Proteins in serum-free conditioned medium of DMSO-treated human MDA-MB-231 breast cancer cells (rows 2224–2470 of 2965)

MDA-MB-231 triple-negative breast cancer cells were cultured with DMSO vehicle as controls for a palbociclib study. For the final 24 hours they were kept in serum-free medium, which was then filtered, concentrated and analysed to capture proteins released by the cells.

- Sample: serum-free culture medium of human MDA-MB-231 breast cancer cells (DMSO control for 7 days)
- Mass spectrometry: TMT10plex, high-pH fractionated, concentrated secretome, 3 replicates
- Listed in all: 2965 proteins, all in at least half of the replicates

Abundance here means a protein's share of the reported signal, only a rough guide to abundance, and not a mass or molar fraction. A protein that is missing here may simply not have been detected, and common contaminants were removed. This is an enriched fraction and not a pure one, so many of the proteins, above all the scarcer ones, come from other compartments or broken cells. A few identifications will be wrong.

IMMT: 69 ppm, annotated in: mitochondrion; RNF114: 69 ppm, annotated in: cytoplasm and nucleus; HMGB3: 69 ppm, annotated in: nucleus and chromosome; ARSB: 69 ppm, annotated in: lysosome and cell surface; TLN2: 68 ppm, annotated in: cytoplasm and cell junction; LYAR: 68 ppm, annotated in: nucleus and nucleolus; CYFIP1: 68 ppm, annotated in: cytoplasm and perinuclear region; H3-7: 68 ppm, annotated in: nucleus and chromosome; BRK1: 68 ppm, annotated in: cytoplasm and cytoskeleton; LMCD1: 68 ppm, annotated in: cytoplasm and nucleus; ATP6V1G1: 68 ppm, annotated in: apical cell membrane; SPINK4: 68 ppm, annotated in: secreted; F11R: 68 ppm, annotated in: cell junction and tight junction; PDGFA: 68 ppm, annotated in: secreted; PDGFRB: 68 ppm, annotated in: cell membrane and cytoplasmic vesicle; OXCT1: 68 ppm, annotated in: mitochondrion; LTBP2: 68 ppm, annotated in: secreted and extracellular space; CSNK1A1: 68 ppm, annotated in: cytoplasm and cytoskeleton; CAMK2D: 67 ppm, annotated in: cell membrane and sarcolemma; TSPAN6: 67 ppm, annotated in: membrane; MYL9: 67 ppm, annotated in: cytoplasm and cytoskeleton; PTTG1IP: 67 ppm, annotated in: membrane and cytoplasm; GSK3A: 67 ppm; CRLF3: 67 ppm, annotated in: cytoplasm; THBD: 67 ppm, annotated in: membrane; DHX29: 67 ppm, annotated in: cytoplasm.
TRNT1: 67 ppm, annotated in: mitochondrion and cytoplasm; ANGPTL4: 66 ppm, annotated in: secreted and extracellular space; BCAR3: 66 ppm, annotated in: cytoplasm and cell junction; ETFB: 66 ppm, annotated in: mitochondrion; SNX9: 66 ppm, annotated in: cytoplasmic vesicle membrane and cell membrane; RB1: 66 ppm, annotated in: nucleus and cytoplasm; BID: 66 ppm, annotated in: cytoplasm and mitochondrion; CDK5: 66 ppm, annotated in: cytoplasm and nucleus; PRMT7: 66 ppm, annotated in: cytoplasm and cytosol; PLEK: 66 ppm; COPZ1: 65 ppm, annotated in: cytoplasm and Golgi; GAMT: 65 ppm; IL11: 65 ppm, annotated in: secreted; TGFBR2: 65 ppm, annotated in: cell membrane and membrane raft; OTULIN: 65 ppm, annotated in: cytoplasm; MRE11: 65 ppm, annotated in: nucleus and chromosome; NUDT4: 65 ppm, annotated in: cytoplasm; SERF2: 65 ppm; HLA-G: 65 ppm, annotated in: cell membrane and endoplasmic reticulum; C14orf119: 65 ppm, annotated in: mitochondrion; TAX1BP3: 65 ppm, annotated in: cytoplasm and nucleus; SEPTIN6: 64 ppm, annotated in: cytoplasm and cytoskeleton; PALLD: 64 ppm, annotated in: cytoplasm and cytoskeleton; RWDD1: 64 ppm; IPO11: 64 ppm, annotated in: cytoplasm and nucleus; TTC13: 64 ppm.
SIPA1: 64 ppm, annotated in: nucleus and cytoplasm; CAMK2G: 64 ppm, annotated in: sarcoplasmic reticulum membrane; TM9SF2: 64 ppm, annotated in: endosome membrane and Golgi; WDR11: 64 ppm, annotated in: cytoplasm and cytoskeleton; ALAD: 64 ppm, annotated in: cytoplasm and cytosol; UBQLN1: 64 ppm, annotated in: cytoplasm and nucleus; ARFGAP2: 64 ppm, annotated in: cytoplasm and Golgi; SYNPO: 64 ppm, annotated in: cytoplasm and cytoskeleton; ANXA11: 63 ppm, annotated in: cytoplasm and melanosome; PPP1CC: 63 ppm, annotated in: cytoplasm and nucleus; BTF3L4: 63 ppm; AP2S1: 63 ppm, annotated in: cell membrane and membrane; UBE2A: 63 ppm, annotated in: late endosome and lysosome; SEPTIN10: 63 ppm, annotated in: cytoplasm and cytoskeleton; STRN: 63 ppm, annotated in: cytoplasm and membrane; MMP9: 63 ppm, annotated in: secreted and extracellular space; THUMPD1: 63 ppm; KIF11: 62 ppm, annotated in: cytoplasm and cytoskeleton; CD33: 62 ppm, annotated in: cell membrane and peroxisome; BUD31: 62 ppm, annotated in: nucleus; ANXA4: 62 ppm, annotated in: zymogen granule membrane; RALA: 62 ppm, annotated in: cell membrane and cleavage furrow; POTEJ: 62 ppm; GRWD1: 62 ppm, annotated in: nucleus and nucleolus; SDHA: 62 ppm, annotated in: mitochondrion; ARFGEF2: 62 ppm, annotated in: cytoplasm and membrane.
HMGB2: 62 ppm, annotated in: nucleus and chromosome; EMG1: 62 ppm, annotated in: nucleus and nucleolus; PPP6R3: 62 ppm, annotated in: cytoplasm and nucleus; PLXDC2: 62 ppm, annotated in: membrane; TPBG: 62 ppm, annotated in: cell membrane; METTL14: 61 ppm, annotated in: nucleus; RAB4A: 61 ppm, annotated in: membrane and cytoplasm; QRICH1: 61 ppm, annotated in: nucleus and cytoplasm; TTYH3: 61 ppm, annotated in: cell membrane; DCTN5: 61 ppm, annotated in: cytoplasm and cytoskeleton; CSGALNACT2: 61 ppm, annotated in: Golgi; OGFOD1: 60 ppm, annotated in: cytoplasm and nucleus; WDR82: 60 ppm, annotated in: nucleus and chromosome; UBAP2: 60 ppm, annotated in: nucleus and chromosome; KNTC1: 60 ppm, annotated in: cytoplasm and nucleus; SCRIB: 60 ppm, annotated in: cell membrane and cell junction; FBLN5: 60 ppm, annotated in: secreted and extracellular space; SNX5: 60 ppm, annotated in: endosome and early endosome; HNRNPUL2: 60 ppm, annotated in: nucleus; ATP5F1A: 60 ppm, annotated in: mitochondrion and cell membrane; DSP: 60 ppm, annotated in: cell junction and desmosome; RAB8A: 60 ppm, annotated in: cell membrane and Golgi; PPP2CB: 60 ppm, annotated in: cytoplasm and nucleus; PRPSAP2: 60 ppm; UAP1L1: 60 ppm; CUL3: 60 ppm, annotated in: nucleus and Golgi.
LIMD1: 60 ppm, annotated in: cytoplasm and nucleus; PWP1: 60 ppm, annotated in: nucleus and nucleolus; OPA1: 60 ppm, annotated in: mitochondrion; PRPF8: 59 ppm, annotated in: nucleus; TMEM59: 59 ppm, annotated in: late endosome membrane and lysosome; HDAC1: 59 ppm, annotated in: nucleus; TRMT1: 59 ppm, annotated in: mitochondrion and nucleus; GNB2: 59 ppm, annotated in: cytoplasm and perinuclear region; TCEAL4: 59 ppm, annotated in: nucleus; TCEAL5: 59 ppm, annotated in: nucleus; ATP6V1F: 59 ppm, annotated in: cytoplasmic vesicle and secretory vesicle; EHD3: 59 ppm, annotated in: recycling endosome membrane and cell membrane; RIC8A: 59 ppm, annotated in: cytoplasm and cell cortex; SMNDC1: 59 ppm, annotated in: nucleus and cajal body; GSTA5: 59 ppm, annotated in: cytoplasm; ZC3H15: 59 ppm, annotated in: cytoplasm and nucleus; GINS4: 58 ppm, annotated in: nucleus and chromosome; PSMB8: 58 ppm, annotated in: cytoplasm and nucleus; PRKCI: 58 ppm, annotated in: cytoplasm and membrane; STK39: 58 ppm, annotated in: cytoplasm and nucleus; GIT2: 58 ppm; RBMS1: 58 ppm, annotated in: nucleus; POLR1C: 58 ppm, annotated in: nucleus and nucleolus; LETM1: 58 ppm, annotated in: mitochondrion; HMGA2: 57 ppm, annotated in: nucleus; HLA-DPA1: 57 ppm, annotated in: cell membrane and endoplasmic reticulum.
VWF: 57 ppm, annotated in: secreted and extracellular space; CAPN7: 57 ppm, annotated in: nucleus; LRP5: 57 ppm, annotated in: membrane and endoplasmic reticulum; SZRD1: 57 ppm; CBL: 57 ppm, annotated in: cytoplasm and cell membrane; MOB4: 57 ppm, annotated in: cytoplasm and perinuclear region; GNB1: 57 ppm; KIF2C: 57 ppm, annotated in: cytoplasm and cytoskeleton; ARHGEF7: 57 ppm, annotated in: cell junction and focal adhesion; NME2P1: 57 ppm; BCAR1: 57 ppm, annotated in: cell junction and focal adhesion; AGO2: 57 ppm, annotated in: cytoplasm and p-body; PHYHD1: 57 ppm; MLKL: 57 ppm, annotated in: cytoplasm and cell membrane; NUDT14: 56 ppm, annotated in: cytoplasm; TIMM13: 56 ppm, annotated in: mitochondrion; CPSF7: 56 ppm, annotated in: nucleus and cytoplasm; MAP7D1: 56 ppm, annotated in: cytoplasm and cytoskeleton; SCP2: 56 ppm, annotated in: peroxisome and cytoplasm; AFG2A: 56 ppm, annotated in: cytoplasm and mitochondrion; MKRN2: 56 ppm, annotated in: cytoplasm and nucleus; LIMCH1: 56 ppm, annotated in: cytoplasm and cytoskeleton; RTN4: 56 ppm, annotated in: endoplasmic reticulum and cell membrane; XRCC4: 56 ppm, annotated in: nucleus and chromosome; SNTB1: 56 ppm, annotated in: cell membrane and sarcolemma; BABAM2: 56 ppm, annotated in: cytoplasm and nucleus.
TFF2: 55 ppm, annotated in: secreted; THBS3: 55 ppm; NES: 55 ppm; GFPT2: 55 ppm; MMP2: 55 ppm, annotated in: secreted and extracellular space; CAB39L: 55 ppm; SMYD3: 55 ppm, annotated in: cytoplasm and nucleus; EXOSC4: 55 ppm, annotated in: cytoplasm and nucleus; AKR1B15: 54 ppm, annotated in: mitochondrion and cytoplasm; C5orf22: 54 ppm; SEPTIN8: 54 ppm, annotated in: cytoplasm and cytoskeleton; RCC1: 54 ppm, annotated in: nucleus and chromosome; ACAP2: 54 ppm, annotated in: cell membrane and endosome membrane; DDRGK1: 54 ppm, annotated in: endoplasmic reticulum; HLA-E: 54 ppm, annotated in: cell membrane and Golgi; SPPL2A: 54 ppm, annotated in: late endosome membrane and lysosome; H1-2: 54 ppm, annotated in: nucleus and chromosome; FNTB: 54 ppm; GCNT1: 54 ppm, annotated in: Golgi; LRRFIP2: 54 ppm; ARFGAP3: 54 ppm, annotated in: cytoplasm and Golgi; EGLN1: 54 ppm, annotated in: cytoplasm and nucleus; CNPY2: 54 ppm, annotated in: endoplasmic reticulum; OAT: 54 ppm, annotated in: mitochondrion; TRAPPC4: 54 ppm, annotated in: postsynaptic cell membrane and Golgi; CCDC126: 54 ppm, annotated in: secreted.
ABR: 54 ppm, annotated in: cell projection and dendritic spine; ARHGEF18: 54 ppm, annotated in: cytoplasm and cytoskeleton; LIF: 54 ppm, annotated in: secreted; FIS1: 53 ppm, annotated in: mitochondrion and peroxisome; CASP4: 53 ppm, annotated in: cytoplasm and cytosol; PSMB10: 53 ppm, annotated in: cytoplasm and nucleus; OGT: 53 ppm, annotated in: nucleus and cytoplasm; PCK2: 53 ppm, annotated in: mitochondrion; NXF1: 53 ppm, annotated in: nucleus and nucleoplasm; CHMP4A: 53 ppm, annotated in: cytoplasmic vesicle membrane and late endosome membrane; DNAJB6: 53 ppm, annotated in: cytoplasm and perinuclear region; VPS26B: 53 ppm, annotated in: cytoplasm and membrane; LBP: 53 ppm, annotated in: secreted and cytoplasmic granule membrane; SNRPB2: 53 ppm, annotated in: nucleus; EPN1: 53 ppm, annotated in: cytoplasm and cell membrane; CST2: 53 ppm, annotated in: secreted; GMPPA: 53 ppm, annotated in: cytoplasm; PUDP: 53 ppm; RBM25: 52 ppm, annotated in: nucleus and cytoplasm; ACTR10: 52 ppm, annotated in: cytoplasm and cytoskeleton; ACAA1: 52 ppm, annotated in: peroxisome; PCBP3: 52 ppm, annotated in: cytoplasm; SF3A2: 52 ppm, annotated in: nucleus; TRMT112: 52 ppm, annotated in: nucleus and nucleoplasm; BTF3: 52 ppm, annotated in: cytoplasm and nucleus; OGDH: 52 ppm, annotated in: mitochondrion and nucleus.
PYM1: 52 ppm, annotated in: cytoplasm and nucleus; AP3D1: 52 ppm, annotated in: cytoplasm and Golgi; RP2: 52 ppm, annotated in: cell membrane and cell projection; DNM3: 52 ppm, annotated in: cytoplasm and cytoskeleton; AFDN: 52 ppm, annotated in: cell junction and adherens junction; BCL10: 52 ppm, annotated in: cytoplasm and perinuclear region; TXNL4A: 52 ppm, annotated in: nucleus; NCOA5: 52 ppm, annotated in: nucleus; ZNF593: 51 ppm, annotated in: nucleus and nucleolus; FAM91A1: 51 ppm, annotated in: Golgi and cytoplasmic vesicle; LRRC20: 51 ppm; KHK: 51 ppm; TPX2: 51 ppm, annotated in: nucleus and cytoplasm; SNRPE: 51 ppm, annotated in: cytoplasm and cytosol; MAP2: 51 ppm, annotated in: cytoplasm and cytoskeleton; RNASEH2A: 51 ppm, annotated in: nucleus; SHFL: 51 ppm, annotated in: cytoplasm and nucleus; FXR2: 51 ppm, annotated in: cytoplasm and cytoplasmic ribonucleoprotein granule; ACOT9: 51 ppm, annotated in: mitochondrion; AZGP1: 51 ppm, annotated in: secreted; EIF5A2: 51 ppm, annotated in: cytoplasm and nucleus; ASPSCR1: 50 ppm, annotated in: endomembrane system and endoplasmic reticulum; HABP4: 50 ppm, annotated in: nucleus and cytoplasm; UBXN7: 50 ppm, annotated in: nucleus; STX3: 50 ppm, annotated in: apical cell membrane and nucleus; FBL: 50 ppm, annotated in: nucleus and nucleolus.
ARSK: 50 ppm, annotated in: secreted and lysosome; TTC9C: 50 ppm; CPSF6: 50 ppm, annotated in: nucleus and nucleoplasm; GORASP2: 50 ppm, annotated in: Golgi and endoplasmic reticulum; TSPAN3: 50 ppm, annotated in: membrane; TK2: 50 ppm, annotated in: mitochondrion; RIPK1: 50 ppm, annotated in: cytoplasm and cell membrane; IL27RA: 49 ppm, annotated in: membrane; CHML: 49 ppm, annotated in: cytoplasm and cytosol; RABGEF1: 49 ppm, annotated in: cytoplasm and early endosome; SAR1A: 49 ppm, annotated in: endoplasmic reticulum and Golgi; RPL36: 49 ppm, annotated in: cytoplasm and cytosol; COPS6: 49 ppm, annotated in: nucleus and cytoplasm.